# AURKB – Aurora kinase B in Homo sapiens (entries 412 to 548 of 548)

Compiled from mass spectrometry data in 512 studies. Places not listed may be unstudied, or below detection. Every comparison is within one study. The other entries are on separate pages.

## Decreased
- NP-40-insoluble fraction of human IMR90 lung fibroblasts | replicative senescent vs proliferative, both ATP-supplemented | 2.5-fold (n=4)
- NP-40-soluble fraction of human IMR90 lung fibroblasts | replicative senescent vs proliferative | 2.6-fold (n=4)
- NP-40-soluble fraction of human IMR90 lung fibroblasts | replicative senescent vs proliferative, both ATP-supplemented | 3.3-fold (n=4)
- total lysate of human IMR90 lung fibroblasts | replicative senescent vs proliferative | 2.5-fold (n=4)
- proliferative early-passage human IMR90 lung fibroblasts | Inflachromene (5 days) vs untreated | quantified only in untreated (n=3)
- proliferative early-passage human IMR90 lung fibroblasts | serum starvation (0.01% FBS, 1 day) vs complete medium | 10-fold (n=3)
- proliferative early-passage human IMR90 lung fibroblasts | hydrogen peroxide (2 h, lysed 24 h later) vs untreated | 3.8-fold (n=3)
- human IMR90 lung fibroblasts | replicative senescence vs proliferative cells | 2.3-fold (n=4)
- human IMR90 lung fibroblasts | replicative senescence vs proliferative | 1.6-fold (n=4)
- human IMR90 lung fibroblasts | replicative senescence vs proliferative, both treated with 8 uM Bortezomib for 4 h | 1.5-fold (n=4)
- induced hepatocytes differentiated from human iPSCs in culture vs human induced pluripotent stem cells | induced hepatocytes vs iPSCs, both control | quantified only in iPSC control (n=5)
- human hiPSC-derived Ngn2-induced neurons vs human hiPSCs | Ngn2-induced neurons (18 days) vs hiPSCs | 5.8-fold (n=2)
- human iPSC-derived NGN2-induced glial-free excitatory neurons (igNeurons) differentiated from iPSCs | 9 days of differentiation vs undifferentiated iPSCs | quantified only in iPSC day 0 (n=3)
- human iPSC-derived NGN2-induced glial-free excitatory neurons (igNeurons) differentiated from iPSCs | day 40 neurons vs undifferentiated iPSCs | quantified only in iPSC day 0 (n=3)
- human iPSC-derived cells carrying doxycycline-inducible NGN2, cultured feeder-free | day 7 of neuronal induction vs undifferentiated iPSCs | quantified only in iPSC (n=3)
- human iPSC-derived cells carrying doxycycline-inducible NGN2, cultured feeder-free | day 14 of neuronal induction vs undifferentiated iPSCs | 9.9-fold (n=3)
- human iPSC-derived cardiomyocytes | day 60 vs day 5 of maturation, wild type | quantified only in WT day 5 (n=3)
- human induced pluripotent stem cells differentiated into keratinocytes in culture | day 17 of differentiation vs day 0 | 5.3-fold (n=5)
- human KOLF2.1J iPSCs differentiated into neurons in culture | day 3 of neuronal differentiation vs undifferentiated iPSCs | 1.5-fold (n=5)
- human KOLF2.1J iPSCs differentiated into neurons in culture | day 7 of neuronal differentiation vs undifferentiated iPSCs | 11-fold (n=5)
- human KOLF2.1J iPSCs differentiated into neurons in culture | day 10 of neuronal differentiation vs undifferentiated iPSCs | 14-fold (n=5)
- human KOLF2.1J iPSCs differentiated into neurons in culture | day 14 of neuronal differentiation vs undifferentiated iPSCs | 14-fold (n=5); this study has 2 more such comparisons
- human NGN3-inducible iPSC-derived neurons (NGN3m line) differentiated in culture | day 5 vs day 0 of doxycycline-induced NGN3 differentiation | 2.8-fold (n=3)
- human NGN3-inducible iPSC-derived neurons (NGN3m line) differentiated in culture | day 5 vs day 3 of doxycycline-induced NGN3 differentiation | 1.8-fold (n=3)
- human Ff-I01 iPSCs differentiated into hepatocyte-like cells in 2D culture | day 4 of differentiation vs day 0 iPSCs | 3.2-fold (n=2)
- human Ff-I01 iPSCs differentiated into hepatocyte-like cells in 2D culture | day 7 of differentiation vs day 0 iPSCs | 2.1-fold (n=3)
- human Ff-I01 iPSCs differentiated into hepatocyte-like cells in 2D culture | day 9 of differentiation vs day 0 iPSCs | 2-fold (n=3)
- human Ff-I01 iPSCs differentiated into hepatocyte-like cells in 2D culture | day 11 of differentiation vs day 0 iPSCs | 3.8-fold (n=3); this study has 3 more such comparisons
- human jejunal enteroids derived from adult stem cells | apical-out suspension culture vs Matrigel culture, both in differentiation medium for 6 days | quantified only in Matrigel enteroids (n=4)
- human JeKo-1 mantle cell lymphoma cells with CRISPR activation | CTL019 CAR-T cells (3 days) vs no CAR-T cells, non-targeting control | 2.1-fold (n=3)
- human K029A melanoma cells | pitavastatin (24 h) vs DMSO, in BRAF-inhibitor resistant cells | 2-fold (n=3)
- chronically BRAF-inhibitor adapted human K029A melanoma cells | pitavastatin (24 h) vs DMSO, in LacZ-expressing cells | 1.4-fold (n=3)
- human K562 cells with SNORD98 gene inactivated | PMA vs untreated, in SNORD98-inactivated cells | 1.6-fold (n=4)
- human K562 cells with SNORD91A gene inactivated | PMA vs untreated, in SNORD91A-inactivated cells | 1.9-fold (n=4)
- lysosomes isolated by Lyso-IP from human K562 CRISPRi cells (total lysosomal extract) | ATP6V1E1 knockdown vs non-targeting control | 2-fold (n=3)
- immortalized human KM155C25 skeletal muscle satellite cells | differentiation day 1 (24 h) vs proliferating myoblasts (day -1) | 2.4-fold (n=3)
- immortalized human KM155C25 skeletal muscle satellite cells | differentiation day 2 (48 h) vs proliferating myoblasts (day -1) | 2.8-fold (n=3)
- immortalized human KM155C25 skeletal muscle satellite cells | differentiation day 3 (72 h) vs proliferating myoblasts (day -1) | 3.3-fold (n=3)
- immortalized human KM155C25 skeletal muscle satellite cells | differentiation day 4 (96 h) vs proliferating myoblasts (day -1) | 3.4-fold (n=3)
- human LNCaP cells | compound T (48 h) vs DMSO | 3.7-fold (n=3)
- human LUHMES cells differentiated towards neurons in culture | day 15 of differentiation vs day 0, wild type | 10-fold (n=3)
- human MCF7 breast cancer cells | STARD7 shRNA knockdown vs control shRNA | 6-fold (n=3)
- human MDA-MB-231 breast cancer cells | palbociclib (7 days) vs DMSO, in serum-containing medium | 3.4-fold (n=2)
- human MDA-MB-231 breast cancer cells | palbociclib (7 days) vs DMSO, serum-free medium for the last 24 h | 3.2-fold (n=3)
- Mel-167 circulating melanoma tumor cell line with doxycycline-inducible CTTN shRNA | doxycycline-induced CTTN knockdown vs uninduced | 3.1-fold (n=3)
- human MM.1S multiple myeloma cells | palbociclib (24 h) vs DMSO | 2.5-fold (n=2)
- human MM.1S multiple myeloma cells | YKL-06-102 (24 h) vs DMSO | 2.1-fold (n=2)
- human MM.1S multiple myeloma cells | E14 (1 µM, 18 h) vs DMSO | 2.2-fold (n=4)
- human MO3.13 oligodendroglial cell line | PMA (96 h) vs untreated | 1.7-fold (n=3)
- human MO3.13 oligodendroglial cell line | PMA vs untreated | 2.7-fold (n=3)
- extracellular vesicles secreted by human MOLM-14 acute myeloid leukemia cells | 100 nM crenolanib vs DMSO control | 2.8-fold (n=3)
- extracellular vesicles secreted by human MOLM-14 acute myeloid leukemia cells | 10 nM crenolanib plus 50 nM HPI-1 vs DMSO control | 2-fold (n=3)
- human NB1 neuroblastoma cells | ALKAL2 with lorlatinib vs ALKAL2 alone, 24 h | 1.5-fold (n=2)
- human NCI-H1944 lung adenocarcinoma cells | IFN-γ (48 h) vs no IFN-γ, both with negative control siRNA | 1.3-fold (n=3)
- human NCI-H1944 lung adenocarcinoma cells | IFN-γ (24 h) vs no IFN-γ, both with PTP4A1 siRNA | 1.5-fold (n=3)
- human NCI-H1944 lung adenocarcinoma cells | IFN-γ (48 h) vs no IFN-γ, both with PTP4A1 siRNA | 1.8-fold (n=3)
- human OMM2.5 uveal melanoma cells expressing Cas9 with a doxycycline-inducible CDS2 sgRNA | doxycycline-induced CDS2 knockout vs DMSO vehicle | 4.1-fold (n=3)
- human PANC-1 pancreatic cancer cells | RMC-7977 (24 h) vs DMSO | 2.4-fold (n=3)
- human PANC-1 pancreatic cancer cells | RMC-7977 (168 h) vs DMSO | 2.8-fold (n=3)
- human pancreatic ductal adenocarcinoma cells | sotorasib (3 days) vs DMSO | 1.7-fold (n=3)
- human pancreatic ductal adenocarcinoma cells | sotorasib (5 days) vs DMSO | 2.2-fold (n=3)
- pancreatic cells differentiated in vitro from human embryonic stem cell line HUES8 | day 59 duct-like organoids vs day 13 pancreatic progenitors | 2.4-fold (n=3)
- human PC3 cells | compound T (48 h) vs DMSO | 5.4-fold (n=3)
- human RD-ES Ewing sarcoma cells with doxycycline-inducible EWSR1-FLI1 shRNA | doxycycline-induced EWSR1-FLI1 knockdown vs untreated | 1.8-fold (n=3)
- human ReNcell neural stem cells differentiated into neurons | day 3 vs day 0 of neuronal induction, 2D culture | 15-fold (n=2)
- human ReNcell neural stem cells differentiated into neurons | day 8 vs day 0 of neuronal induction, 2D culture | 6-fold (n=2)
- human ReNcell neural stem cells differentiated into neurons | day 18 vs day 0 of neuronal induction, 2D culture | 5.1-fold (n=2)
- human SH-SY5Y neuroblastoma cells | differentiated vs undifferentiated, wild type | 1.7-fold (n=3)
- human SH-SY5Y neuroblastoma cells | retinoic acid then retinoic acid plus TPA in 10% FBS for 6 days vs undifferentiated | 2.1-fold (n=3)
- human SH-SY5Y neuroblastoma cells | differentiation for 10 days vs undifferentiated, wild type | 26-fold (n=3)
- human SK-ES-1 Ewing sarcoma cells with doxycycline-inducible EWSR1-FLI1 shRNA | doxycycline-induced EWSR1-FLI1 knockdown vs untreated | 2.4-fold (n=3)
- human pluripotent stem cells differentiating into cerebral organoids | 8 days vs 0 min of differentiation | 1.4-fold (n=4)
- human SW1222 colorectal cancer cells | hypoxia vs normoxia, both at pH 6.4 | 2.7-fold (n=3)
- human SW1222 colorectal cancer cells | acidic pH 6.4 vs pH 7.4, both in hypoxia | 2.3-fold (n=3)
- human SW620 colorectal adenocarcinoma cells | Pladienolide B (1.5 nM, 48 h) vs untreated | 1.4-fold (n=3)
- intact dorsal forebrain-enriched telencephalic organoids grown from human H9 embryonic stem cells | day 60 vs day 40 | 1.6-fold (n=3)
- intact dorsal forebrain-enriched telencephalic organoids grown from human H9 embryonic stem cells | day 90 vs day 60 | 1.3-fold (n=3)
- human THP-1 cells | Semliki Forest virus infection vs mock | 1.7-fold (n=4)
- human naive pluripotent stem cells differentiated in 2D culture toward trophectoderm | 2% DMSO vs N2B27 medium without DMSO | 1.9-fold
- human U2OS osteosarcoma cells | Nutlin-3a (24 h) vs DMSO, in parental cells | 4.6-fold (n=10)
- human UM-Chor1 chordoma cells expressing Cas9 | TBXT-inhibiting DARPin D4 vs control DARPin E3_5, both with IGFBP3 knockout | 3.1-fold (n=3)
- human VL-17A cells (HepG2 derivative overexpressing alcohol dehydrogenase and CYP2E1) | 100 mM ethanol for 48 h vs untreated | 2.1-fold (n=5)
- human WERI-RB1 retinoblastoma cells | etoposide-resistant WERI-ETOR vs parental WERI-RB1 | 2.4-fold (n=5)

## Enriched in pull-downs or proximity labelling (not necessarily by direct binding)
- anti-FLAG pull-downs from human BT-12 atypical teratoid rhabdoid tumor cells | 3xFLAG-AMBRA1 pull-down vs 3xFLAG alone | quantified only in BT12 AMBRA1 (n=5)
- GFP pull-downs from chromatin-enriched fractions of human cells | GFP-ELOF1 pull-down vs GFP alone, after UV | 6-fold (n=4)
- GFP pull-downs from chromatin-enriched fractions of human cells | mutant GFP-ELOF1 pull-down vs GFP alone, after UV | 14-fold (n=4)
- streptavidin pull-downs of BioID-labelled proteins from human Flp-In T-REx 293 cells | UXT BioID vs EGFP BioID, starvation | 2-fold (n=3)
- anti-HA pull-downs from formaldehyde-crosslinked human HAP1 cells | SRBD1-HA pull-down vs parental cells without HA tag | 2.2-fold (n=4)
- GFP-Trap pull-downs from human HEK-293 T-REx Flp-In cells | GFP-METTL9 pull-down vs GFP alone | 3.4-fold (n=3)
- anti-HA pull-downs from human HEK293 cells | P44L HA-N-MYC pull-down vs control pull-down | 2.2-fold (n=2)
- anti-Strep pull-downs from human HEK293 Flp-In T-REx cells inducibly expressing SH-tagged bait | SH-SZT2 pull-down (starved) vs SH-GFP pull-down | 10-fold (n=6)
- anti-FLAG pull-downs from human Flp-In T-REx HEK293 cells inducibly expressing V5-FLAG-tagged GCase or empty vector | L444P GCase pull-down vs empty vector control | 5.8-fold (n=2)
- streptavidin pull-downs of biotinylated proteins from human HEK293 Flp-In T-REx cells expressing Myc-UltraID constructs | full-length RNPS1-UltraID vs NLS-UltraID control | 4.5-fold (n=4)
- GFP-Trap pull-downs from human HEK293 cells overexpressing EGFP-tagged constructs | EGFP-MAST1 truncation mast27 pull-down vs EGFP alone | 8.6-fold (n=3)
- GFP-Trap pull-downs from human HEK293 cells overexpressing EGFP-tagged constructs | EGFP-MAST1 truncation mast116 pull-down vs EGFP alone | 13-fold (n=3)
- GFP-Trap pull-downs from human HEK293 cells overexpressing EGFP-tagged constructs | EGFP-MAST1 truncation mast168 pull-down vs EGFP alone | 11-fold (n=3)
- anti-GFP chromatin pull-downs from human HEK293T cells with doxycycline-induced GFP-tagged protein | ZBTB7A-GFP pull-down vs GFP alone | quantified only in ZBTB7A-GFP (n=2)
- XO44 probe pull-downs from human HEK293T cells | XO44 probe pull-down vs no-probe control | 150-fold (n=2)
- XO44 kinase-probe pull-downs from human HEK293T cells | XO44 probe vs no probe | 7.1-fold (n=2)
- probe-labelled proteins enriched by NeutrAvidin pull-down from human Jurkat cells | probe XO44 (2 µM, 1 h) vs DMSO | 6.3-fold (n=3)
- probe-labelled proteins enriched by NeutrAvidin pull-down from human Jurkat cells | probe 5a (2 µM, 1 h) vs DMSO | 3.8-fold (n=3)
- probe-labelled proteins enriched by NeutrAvidin pull-down from human Jurkat cells | probe 5b (2 µM, 1 h) vs DMSO | 3.4-fold (n=3)
- probe-labelled proteins enriched by NeutrAvidin pull-down from human Jurkat cells | probe 5e (2 µM, 1 h) vs DMSO | 4.2-fold (n=3)
- probe-labelled proteins enriched by NeutrAvidin pull-down from human Jurkat cells | probe 5g (2 µM, 1 h) vs DMSO | 5.6-fold (n=3)
- ChIP pull-downs of crosslinked chromatin from human Jurkat cells | MYB ChIP vs IgG ChIP, both DMSO-treated | 3.3-fold (n=4)
- streptavidin pull-downs from human MV4-11 cells | XO44 probe vs DMSO without probe | 81-fold (n=2)
- XO44 probe pull-downs from human MV4-11 cells | XO44 probe vs no-probe vehicle | 5.7-fold (n=2)
- XO44 probe pull-downs from human MV4-11 cells | 1 µM XO44 probe vs no probe (DMSO only) | 50-fold (n=2)
- anti-HA pull-downs from human SH-SY5Y cells stably expressing HA-FLAG-tagged proteins | HA-FLAG-CCNF pull-down vs HA-FLAG-TBC1D7 pull-down | quantified only in CCNF bait (n=3)
- anti-telomere-factor ChIP pull-downs of crosslinked chromatin from human U2OS cells | TRF2 ChIP vs IgG ChIP | quantified only in TRF2 ChIP (n=4)
- anti-TRF2 ChIP from crosslinked human U2OS cells vs anti-IgG ChIP from crosslinked human U2OS cells | TRF2 ChIP vs IgG ChIP | quantified only in TRF2 ChIP (n=4)
- streptavidin pull-downs after antibody-targeted ProtA-Turbo biotinylation in human U937 cells | H3K9me3-targeted ProtA-Turbo vs IgG-targeted control | 3.1-fold (n=3)

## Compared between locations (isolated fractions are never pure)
- Homo sapiens cultured cells | nucleus vs cytoplasm in mock-infected cells | 41-fold higher (n=4)
- Homo sapiens | fibroblasts vs iPSCs | 4.5-fold lower (n=3)
- Homo sapiens | foreskin fibroblasts vs H9 embryonic stem cells | 1.8-fold lower (n=3)
- Homo sapiens | foreskin fibroblasts vs HS980 embryonic stem cells | 1.5-fold lower (n=3)
- Homo sapiens foreskin fibroblasts | nuclear vs cytoplasmic fraction, mock-infected | quantified only in Nucleus mock (n=3)
- Homo sapiens HEK293F cells | nuclear fraction vs cytoplasmic fraction | 7.5-fold higher (n=4)
- Homo sapiens | HepG2 cells vs PH5CH hepatocytes | 3.7-fold lower (n=3)
- Homo sapiens | HT-29 cells vs iPSCs | 1.8-fold lower (n=3)
- Homo sapiens | HUVECs vs iPSCs | quantified only in iPSC (n=3)
- extracellular vesicles from conditioned medium of human Jurkat cells | 30,000 g pellet vs 10,000 g pellet | 2-fold lower (n=3)
- extracellular vesicles from conditioned medium of human Jurkat cells | 100,000 g pellet vs 10,000 g pellet | 4.5-fold lower (n=3)
- extracellular vesicles from human MDA-MB-231 breast cancer cells | MoVes vs small EVs | 2.5-fold higher (n=3)
- human neural stem cells | nucleus vs whole cell input | 4-fold higher (n=4)
- human neural stem cells | nucleus vs cytosol | 5.5-fold higher (n=4)
- Homo sapiens | RKO cells vs iPSCs | 2-fold lower (n=3)

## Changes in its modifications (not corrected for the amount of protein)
- K110 acetylation (Q96GD4): human HAP1 cells | MS-275 (3 µM, 24 h) vs untreated | 1.4-fold higher (n=3)
- K110 acetylation (Q96GD4): human HAP1 cells | HDAC3 knockout with catalytically inactive HDAC3 vs wild type | 1.5-fold higher (n=3)
- K164 acetylation (Q96GD4): human HAP1 cells | HDAC3 knockout with catalytically inactive HDAC3 vs wild type | 1.6-fold higher (n=3)
- K168 acetylation (Q96GD4): human HAP1 cells | HDAC3 knockout with catalytically inactive HDAC3 vs wild type | 1.7-fold higher (n=3)
- K56 ubiquitination (diGly remnant on lysine) (Q96GD4): human SH-SY5Y cells | CCNF knockout vs wild type | 1.5-fold higher (n=4)
- T232 phosphorylation (Q96GD4): human SW-480 colorectal adenocarcinoma cells | LB-100 (4 µM, 12 h) vs untreated | 4.7-fold higher (n=4)
- T35 phosphorylation (Q96GD4): human BL-2 Burkitt lymphoma cells | 30 min anti-IgM stimulation vs unstimulated, both with DMSO solvent | 2.1-fold lower (n=2)
- T35 phosphorylation (Q96GD4): human HaCaT cells | 10% serum (10 min) vs untreated | 4.2-fold higher (n=4)
- T35 phosphorylation (Q96GD4): human PANC-1 pancreatic carcinoma cells | vvDD-IL2 vaccinia virus infection vs mock | 1.3-fold lower (n=4)
- T64 phosphorylation (Q96GD4): human DLD-1 cells | 10% serum (10 min) vs untreated | 3.5-fold higher (n=4)